Title: Gasterosteus aculeatus G3PUE5 Alpha-2-HS-glycoprotein 2

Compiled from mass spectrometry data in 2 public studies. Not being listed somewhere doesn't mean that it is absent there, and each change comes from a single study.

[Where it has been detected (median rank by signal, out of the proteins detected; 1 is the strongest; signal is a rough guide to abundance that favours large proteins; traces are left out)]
• body cavity fluid [rank 12 of 150 (1 study)]
• body cavity fluid (Gasterosteus aculeatus with Schistocephalus solidus) [rank 16 of 180 (1 study)]
• gill [rank 600 of 1200 (1 study)]